# Homo sapiens tRNA N(3)-cytidine methyltransferase METTL8, mitochondrial (METTL8)

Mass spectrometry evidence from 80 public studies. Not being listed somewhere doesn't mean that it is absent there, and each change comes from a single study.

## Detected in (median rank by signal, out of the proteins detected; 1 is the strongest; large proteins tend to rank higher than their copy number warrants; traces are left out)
• Kasumi-1 cells	#1500 of 3000 (1 study)
• N/TERT-1 keratinocytes	#2800 of 6900 (1 study)
• GP2d cells	#3000 of 6200 (1 study)
• THP-1 macrophages (Homo sapiens with Vaccinia virus)	#3300 of 7200 (1 study)
• embryoid bodies	#3800 of 9500 (1 study)
• THP-1 macrophages	#3400 of 7100 (1 study)
• mesenchymal stem cells	#3500 of 6800 (1 study)
• RKO cells	#3700 of 7000 (3 studies, 2300 to 5100)
• MEL202 R625G-DEG cells	#3900 of 7900 (1 study)
• SUM159PT cells	#3800 of 6400 (2 studies, 3700 to 3900)
• induced pluripotent stem cells	#4000 of 7100 (1 study)
• HCT116 cells	#4400 of 8500 (4 studies, 4000 to 6500)
• proximal tubular epithelial cells	#3900 of 6400 (1 study)
• HEK293 cells	#4400 of 7900 (6 studies, 4100 to 6400)
• MCF-7 cells	#4200 of 7100 (2 studies, 4200 to 4300)
• Flp-In T-REx 293 cells	#4600 of 8300 (1 study)
• HepG2 cells	#4500 of 8000 (10 studies, middle half 4200 to 5000)
• osteosarcoma cells	#4300 of 7100 (1 study)
• U2OS cells	#4600 of 8000 (1 study)
• MIA PaCa-2 cells	#4200 of 6500 (4 studies, 3300 to 5300)
• bone marrow mesenchymal stem cells	#4400 of 7100 (1 study)
• RC-K8 cells	#4700 of 7800 (1 study)
• LNCaP AI cells	#4400 of 6700 (1 study)
• valve interstitial cells	#4700 of 7600 (1 study)
• lymphoma cell lines	#5200 of 9100 (1 study)
• giant cell tumor of bone cells	#4600 of 7000 (1 study)
• osteoblasts	#4700 of 7100 (1 study)
• Huh7 cells	#4900 of 7400 (3 studies, 4400 to 6100)
• pancreatic cancer cells	#4800 of 7000 (2 studies, 4300 to 5400)
• LS180 cells	#6000 of 11000 (1 study)
• K562 cells	#4800 of 6900 (3 studies, 3900 to 5000)
• WM239A cells	#4900 of 7100 (1 study)
• BT-20 cells	#5300 of 8100 (1 study)
• LNCaP cells	#5700 of 8800 (1 study)
• SH-SY5Y cells	#5500 of 8400 (1 study)
• HEK293T cells	#5900 of 9300 (2 studies, 5400 to 6400)
• A549 cells	#5500 of 8000 (3 studies, 5200 to 5500)
• NCI-H929 cells	#5700 of 8500 (1 study)
• kidney tubular epithelial cells	#6000 of 9200 (1 study)
• embryonic stem cells	#5900 of 9000 (1 study)
• 1321N1 cells	#6700 of 11000 (1 study)
• prostate cancer cells	#6400 of 9600 (1 study)
• iPSC-derived cardiomyocytes	#7400 of 11000 (1 study)

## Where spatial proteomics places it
• mitochondrion	NCI-H2009 cells, Flp-In 293 cells
• nucleus (UniProt gives mitochondrion)	NCI-H1568 cells, NCI-H727 cells, HEK293 cells

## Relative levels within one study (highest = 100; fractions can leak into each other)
• MDA-MB-453 cells 100, HCC1599 cells 64, HCC2157 cells 58, BT-549 cells 52, down to SUM185PE cells 42
• RKO cells 100, induced pluripotent stem cells 44, HT-29 cells 21
• COG-LL-356h cells 100, CCRF-SB cells 93, TANOUE cells 76, NALM-6 cells 75, down to HPB-ALL cells 38

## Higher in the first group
• replicative senescent vs proliferative [total lysate of human IMR90 lung fibroblasts]: 1.6× (n=4)
• iPSC 201B7 vs parental dermal fibroblasts [human induced pluripotent stem cells 201B7 vs human dermal fibroblasts HDF1388 in culture]: 3× (n=3)
• squamous cell carcinoma vs adenocarcinoma [early-stage non-small cell lung cancer tumours]: 1.5× (n=32)
• 500 nM brequinar (7 days) vs DMSO [human PaTu-8902 pancreatic cancer cells]: 1.4× (n=3)
• 48 h after enzymatic dissociation vs undissociated monolayer [human induced pluripotent stem cell-derived retinal pigment epithelium monolayers]: 1.3× (n=3)
• KSFM vs MEM culture medium in RWPE-1 cells [human RWPE-1 benign prostate epithelial cells]: 2.3× (n=3)

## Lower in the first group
• embryoid bodies vs iPSCs [embryoid bodies differentiated from human hi12 iPSCs vs human hi12 induced pluripotent stem cells]: 1.9× (n=3)
• embryoid body differentiation vs undifferentiated stem cells [embryoid bodies differentiated from human H9 embryonic stem cells vs human H9 embryonic stem cells]: 1.4× (n=3)
• gefitinib-resistant HCC827/GR vs parental HCC827 [human HCC827 lung adenocarcinoma cells]: quantified only in HCC827 parental (n=3)
• chronic heat stress 39 °C for 4 days vs 37 °C, Hsp90β knockout [human HEK293T cells]: 1.9× (n=3)
• elesclomol with CuCl2 vs vehicle (DMSO) [human HT-1080 fibrosarcoma cells]: 1.4× (n=3)
• induced hepatocytes vs iPSCs, both control [induced hepatocytes differentiated from human iPSCs in culture vs human induced pluripotent stem cells]: quantified only in iPSC control (n=5)
• day 7 of neuronal induction vs undifferentiated iPSCs [human iPSC-derived cells carrying doxycycline-inducible NGN2, cultured feeder-free]: quantified only in iPSC (n=3)
• day 7 of differentiation vs day 0 iPSCs [human Ff-I01 iPSCs differentiated into hepatocyte-like cells in 2D culture]: 2× (n=3)
• day 9 of differentiation vs day 0 iPSCs [human Ff-I01 iPSCs differentiated into hepatocyte-like cells in 2D culture]: 2.1× (n=3)
• day 11 of differentiation vs day 0 iPSCs [human Ff-I01 iPSCs differentiated into hepatocyte-like cells in 2D culture]: 2.5× (n=3)
• day 13 of differentiation vs day 0 iPSCs [human Ff-I01 iPSCs differentiated into hepatocyte-like cells in 2D culture]: 1.8× (n=3)
• ATP6V1E1 knockdown vs non-targeting control [lysosomes isolated by Lyso-IP from human K562 CRISPRi cells (total lysosomal extract)]: 2.2× (n=3)
• 10 nM R1881 vs ethanol vehicle [human LNCaP cells grown in charcoal-stripped serum medium]: 2.3× (n=3)
• sotorasib plus JWJ-01-306 vs sotorasib alone (3 days) [human pancreatic ductal adenocarcinoma cells]: 1.5× (n=3)
• JWJ-01-306 (5 days) vs DMSO [human pancreatic ductal adenocarcinoma cells]: 1.6× (n=3)
• MPP8 knockout vs non-targeting control [human SK-N-BE2 neuroblastoma cells expressing Cas9]: quantified only in NTC control (n=3)

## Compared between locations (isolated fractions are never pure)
• nucleus vs cytosol, resting cells [Homo sapiens CD4+ T cells]: 2.5× higher (n=3)
• membrane/organelle fraction vs cytosol, resting cells [Homo sapiens CD4+ T cells]: 2.4× higher (n=3)
• HepG2 cells vs PH5CH hepatocytes [Homo sapiens]: 3.2× higher (n=3)
• RKO cells vs iPSCs [Homo sapiens]: 2.2× higher (n=3)